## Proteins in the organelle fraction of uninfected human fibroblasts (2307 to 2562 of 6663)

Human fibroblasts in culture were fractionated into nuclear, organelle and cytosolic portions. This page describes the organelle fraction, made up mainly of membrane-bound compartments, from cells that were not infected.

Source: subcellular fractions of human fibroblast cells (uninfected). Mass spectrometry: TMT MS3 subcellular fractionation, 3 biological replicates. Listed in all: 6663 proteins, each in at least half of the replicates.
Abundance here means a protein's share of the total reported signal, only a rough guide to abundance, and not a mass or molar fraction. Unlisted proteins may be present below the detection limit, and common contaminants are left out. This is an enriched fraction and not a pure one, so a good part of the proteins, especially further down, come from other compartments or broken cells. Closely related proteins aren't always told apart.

rank,gene name,amount (%),usual location
2307,POLDIP2,0.011,mitochondrion and nucleus
2308,EMC3,0.011,endoplasmic reticulum
2309,THOC2,0.011,nucleus and cytoplasm
2310,HS2ST1,0.011,Golgi
2311,GNL2,0.011,nucleus and nucleolus
2312,NOL11,0.011,nucleus and nucleolus
2313,COMMD3,0.011,cytoplasm and nucleus
2314,CDK2,0.011,cytoplasm and cytoskeleton
2315,WDR19,0.011,cell projection and cilium
2316,MRPS28,0.011,mitochondrion
2317,USP53,0.011,cell junction and tight junction
2318,PLCG1,0.011,cell projection and lamellipodium
2319,GOPC,0.011,cytoplasm and Golgi
2320,SUMF1,0.011,endoplasmic reticulum
2321,FAS,0.011,cell membrane and membrane raft
2322,TPST2,0.011,Golgi
2323,NSFL1C,0.011,nucleus and Golgi
2324,TPBG,0.011,cell membrane
2325,LEMD3,0.011,nucleus
2326,PIGT,0.011,endoplasmic reticulum
2327,DNASE2,0.011,lysosome
2328,MRPL13,0.011,mitochondrion
2329,C4A,0.011,secreted and synapse
2330,NDUFS7,0.011,mitochondrion
2331,TRIM32,0.011,cytoplasm and mitochondrion
2332,CHORDC1,0.011,
2333,TMEM115,0.011,Golgi
2334,CAMSAP1,0.011,cytoplasm and cytoskeleton
2335,XYLT1,0.011,Golgi and secreted
2336,CASK,0.011,nucleus and cytoplasm
2337,TBCE,0.011,cytoplasm and cytoskeleton
2338,OXSR1,0.011,cytoplasm
2339,DAZAP1,0.011,cytoplasm and nucleus
2340,FMNL1,0.011,cytoplasm and cell membrane
2341,SQSTM1,0.011,cytoplasmic vesicle and autophagosome
2342,SNTB1,0.011,cell membrane and sarcolemma
2343,MTCH1,0.011,mitochondrion
2344,TWF1,0.011,cytoplasm and cytoskeleton
2345,SIPA1,0.011,nucleus and cytoplasm
2346,NUMBL,0.011,cytoplasm
2347,BTAF1,0.011,nucleus
2348,PITPNA,0.011,cytoplasm and nucleus
2349,AGRN,0.011,secreted and extracellular space
2350,IBTK,0.011,cytoplasm and membrane
2351,GLE1,0.011,nucleus and cytoplasm
2352,RABL3,0.011,
2353,SNX7,0.011,early endosome membrane
2354,NDUFA7,0.011,mitochondrion
2355,VPS33B,0.011,late endosome membrane and lysosome
2356,DHX8,0.011,nucleus
2357,DAGLB,0.011,cell membrane
2358,MRRF,0.011,mitochondrion
2359,SIL1,0.011,endoplasmic reticulum
2360,RP2,0.011,cell membrane and cell projection
2361,ROBO1,0.011,cell membrane and cell projection
2362,DRG2,0.011,nucleus and cytoplasm
2363,NECAP2,0.011,cytoplasmic vesicle and clathrin-coated vesicle membrane
2364,MRPS35,0.011,mitochondrion
2365,PDP1,0.011,mitochondrion
2366,CDV3,0.011,cytoplasm
2367,SKP1,0.011,
2368,LLGL1,0.011,early endosome membrane and Golgi
2369,ABCB6,0.011,cell membrane and mitochondrion
2370,HPS3,0.011,cytoplasm and cytosol
2371,PAPOLA,0.011,cytoplasm and nucleus
2372,PHLDA1,0.011,cytoplasm and cytoplasmic vesicle
2373,NAV2,0.011,nucleus
2374,TPM1,0.011,cytoplasm and cytoskeleton
2375,ARHGAP21,0.011,Golgi and cell junction
2376,TBC1D15,0.011,cytoplasm
2377,PSMD4,0.011,
2378,LARP6,0.011,cytoplasm and nucleus
2379,RAP1GDS1,0.011,cytoplasm and cytosol
2380,AIFM2,0.011,lipid droplet and cell membrane
2381,MRE11,0.011,nucleus and chromosome
2382,AK3,0.011,mitochondrion
2383,FBLN2,0.011,secreted and extracellular space
2384,BNIP1,0.011,endoplasmic reticulum and mitochondrion
2385,AK4,0.011,mitochondrion
2386,MICU2,0.011,mitochondrion
2387,DIABLO,0.01,mitochondrion and cytoplasm
2388,COMMD7,0.01,cytoplasmic vesicle
2389,STRIP1,0.01,cytoplasm
2390,RDH14,0.01,
2391,SH3GL1,0.01,cytoplasm and early endosome membrane
2392,TMEM119,0.01,cell membrane and cytoplasm
2393,TCAF1,0.01,cell membrane
2394,AFG2B,0.01,cytoplasm and cytoskeleton
2395,POLR3A,0.01,nucleus and cytoplasm
2396,TUT4,0.01,nucleus and cytoplasm
2397,NUP188,0.01,nucleus and nuclear pore complex
2398,B2M,0.01,secreted and cell surface
2399,PIP4K2B,0.01,endoplasmic reticulum and cell membrane
2400,NUP160,0.01,nucleus and nuclear pore complex
2401,SLC25A20,0.01,mitochondrion
2402,TOM1L2,0.01,
2403,NIPBL,0.01,nucleus and chromosome
2404,FNBP1,0.01,cytoplasm and cytoskeleton
2405,NECTIN3,0.01,cell membrane and postsynaptic cell membrane
2406,CPSF1,0.01,nucleus and nucleoplasm
2407,EHHADH,0.01,peroxisome
2408,DDX54,0.01,nucleus and nucleolus
2409,TMEM263,0.01,membrane
2410,VPS4A,0.01,late endosome membrane and midbody
2411,ARFRP1,0.01,Golgi
2412,TRIP13,0.01,
2413,SDCBP,0.01,cell junction and focal adhesion
2414,LSM14A,0.01,cytoplasm and p-body
2415,COX6B1,0.01,mitochondrion
2416,RBM14,0.01,nucleus and nucleolus
2417,ACSF2,0.01,mitochondrion
2418,NDST1,0.01,Golgi
2419,EIF2B4,0.01,cytoplasm and cytosol
2420,SYNPO,0.01,cytoplasm and cytoskeleton
2421,SUPT5H,0.01,nucleus
2422,PRPF40A,0.01,nucleus
2423,STRN3,0.01,cytoplasm and membrane
2424,FST,0.01,secreted and nucleus
2425,BCL2L13,0.01,mitochondrion and nucleus
2426,DNAJC9,0.01,nucleus and cytoplasm
2427,KANK1,0.01,cytoplasm and cell cortex
2428,NDUFC2,0.01,mitochondrion
2429,STX16,0.01,Golgi and cytoplasm
2430,GHITM,0.01,mitochondrion
2431,MRPS18A,0.01,mitochondrion
2432,TACC2,0.01,cytoplasm and nucleus
2433,BUB3,0.01,nucleus and chromosome
2434,CALHM5,0.01,membrane
2435,SRP19,0.01,cytoplasm and nucleus
2436,GALNS,0.01,lysosome
2437,PGM2,0.01,cytoplasm and cytosol
2438,PCMT1,0.01,cytoplasm and cytosol
2439,NOP2,0.01,nucleus and nucleolus
2440,SLTM,0.01,nucleus
2441,TIMM10,0.01,mitochondrion
2442,USP15,0.01,cytoplasm and nucleus
2443,NHERF1,0.01,cytoplasm and apical cell membrane
2444,WWP2,0.01,nucleus
2445,FADS3,0.01,endoplasmic reticulum
2446,XAB2,0.01,nucleus
2447,OTUD4,0.01,cytoplasm and nucleus
2448,CHD1,0.01,nucleus and cytoplasm
2449,PES1,0.01,nucleus and nucleolus
2450,THSD4,0.01,secreted and extracellular space
2451,NCAPG2,0.01,nucleus
2452,DSE,0.01,endoplasmic reticulum and Golgi
2453,SNRPA,0.01,nucleus
2454,AMOTL2,0.01,recycling endosome and cytoplasm
2455,PLA2G15,0.01,lysosome and secreted
2456,FBXL18,0.01,
2457,POMK,0.01,endoplasmic reticulum
2458,SPECC1,0.01,nucleus and membrane
2459,KNL1,0.01,nucleus and chromosome
2460,ITPRID2,0.01,cytoplasm
2461,POLDIP3,0.01,nucleus and cytoplasm
2462,MRPS23,0.01,mitochondrion
2463,TASOR,0.01,nucleus and chromosome
2464,RSF1,0.01,nucleus
2465,DNAJC19,0.01,mitochondrion
2466,CCZ1B,0.01,lysosome
2467,IFIT5,0.01,cell projection and ruffle membrane
2468,PDHX,0.01,mitochondrion
2469,CARM1,0.01,nucleus and cytoplasm
2470,TGFBRAP1,0.01,cytoplasm and early endosome
2471,SLC39A14,0.01,cell membrane and apical cell membrane
2472,SAFB2,0.01,cytoplasm and nucleus
2473,SDF2L1,0.01,endoplasmic reticulum
2474,NECTIN2,0.01,cell membrane
2475,REEP3,0.01,endoplasmic reticulum
2476,WDHD1,0.01,nucleus and nucleoplasm
2477,AQR,0.01,nucleus and nucleoplasm
2478,PSME1,0.01,
2479,ZNF622,0.01,cytoplasm and nucleus
2480,NDC1,0.01,nucleus and nuclear pore complex
2481,PARD3,0.01,cytoplasm and endomembrane system
2482,DBNL,0.01,cytoplasm and cytoskeleton
2483,WARS2,0.01,mitochondrion
2484,AP3S1,0.01,Golgi and cytoplasmic vesicle membrane
2485,AMPD2,0.01,
2486,MORC3,0.01,nucleus and nucleoplasm
2487,RER1,0.01,Golgi
2488,LSM12,0.01,cytoplasm
2489,DNAJC21,0.01,cytoplasm and nucleus
2490,CCDC90B,0.01,mitochondrion
2491,PRR11,0.01,cytoplasm and nucleus
2492,HIBCH,0.01,mitochondrion
2493,MRTO4,0.01,nucleus and nucleolus
2494,CCAR1,0.01,cytoplasm and perinuclear region
2495,ALDH3A2,0.01,microsome membrane and endoplasmic reticulum
2496,BRD4,0.01,nucleus and chromosome
2497,CNPY2,0.01,endoplasmic reticulum
2498,AIP,0.01,cytoplasm
2499,RBM3,0.01,nucleus and cytoplasm
2500,ANKZF1,0.01,cytoplasm
2501,NPTN,0.01,cell membrane and postsynaptic density
2502,FRMD4A,0.01,cytoplasm and cytoskeleton
2503,TRAPPC12,0.01,endoplasmic reticulum and nucleus
2504,STX10,0.01,Golgi
2505,PLRG1,0.01,nucleus
2506,STBD1,0.0099,preautophagosomal structure membrane and endoplasmic reticulum
2507,CHP1,0.0099,nucleus and cytoplasm
2508,ATP7A,0.0099,Golgi and cell membrane
2509,MICOS13,0.0099,mitochondrion
2510,SART3,0.0099,nucleus and nucleoplasm
2511,KDM3B,0.0099,nucleus
2512,CROCC,0.0099,cytoplasm and cytoskeleton
2513,TRIT1,0.0099,mitochondrion and cytoplasm
2514,ABI2,0.0099,cytoplasm and nucleus
2515,RNH1,0.0099,cytoplasm and nucleus
2516,BRIP1,0.0099,nucleus and cytoplasm
2517,MTX1,0.0099,membrane and mitochondrion
2518,NAA16,0.0099,
2519,PIP5K1A,0.0099,cell membrane and cytoplasm
2520,PI4K2B,0.0099,cytoplasm and cytosol
2521,VPS26B,0.0099,cytoplasm and membrane
2522,TBCD,0.0099,cell junction and tight junction
2523,PRKCA,0.0098,cytoplasm and cell membrane
2524,SF3A3,0.0098,nucleus
2525,NELFE,0.0098,nucleus and chromosome
2526,STX8,0.0098,membrane
2527,SEC13,0.0098,cytoplasmic vesicle and copii-coated vesicle membrane
2528,EIF2B2,0.0098,cytoplasm and cytosol
2529,S100A6,0.0098,nucleus and cytoplasm
2530,NEDD4,0.0098,cytoplasm and nucleus
2531,PRPH,0.0098,cytoplasm and cytoskeleton
2532,ARHGEF18,0.0098,cytoplasm and cytoskeleton
2533,AGA,0.0098,lysosome
2534,CPNE2,0.0098,cytoplasm and nucleus
2535,EXD2,0.0098,mitochondrion and nucleus
2536,EPN1,0.0098,cytoplasm and cell membrane
2537,ALYREF,0.0098,nucleus and cytoplasm
2538,CIRBP,0.0098,nucleus and nucleoplasm
2539,SNRPA1,0.0098,nucleus
2540,CAPZA2,0.0098,
2541,FAF1,0.0098,nucleus
2542,EMC7,0.0098,endoplasmic reticulum
2543,LPCAT4,0.0098,endoplasmic reticulum
2544,ITPRIP,0.0098,cell membrane and nucleus
2545,SF1,0.0098,nucleus
2546,INPP5A,0.0098,cell membrane and cell projection
2547,PTPRF,0.0098,membrane
2548,METTL13,0.0098,cytoplasm and nucleus
2549,ATRX,0.0098,nucleus and chromosome
2550,MZT2A,0.0098,cytoplasm and cytoskeleton
2551,ASCC2,0.0098,nucleus
2552,PDCD10,0.0097,cytoplasm and Golgi
2553,RBM4,0.0097,nucleus and nucleolus
2554,MRPS15,0.0097,mitochondrion
2555,CCDC134,0.0097,endoplasmic reticulum and secreted
2556,TSR1,0.0097,nucleus and nucleolus
2557,MRPL27,0.0097,mitochondrion
2558,CEBPZ,0.0097,nucleus
2559,TDRD7,0.0097,cytoplasm
2560,ANAPC1,0.0097,
2561,PFDN2,0.0097,nucleus and cytoplasm
2562,EMC8,0.0097,endoplasmic reticulum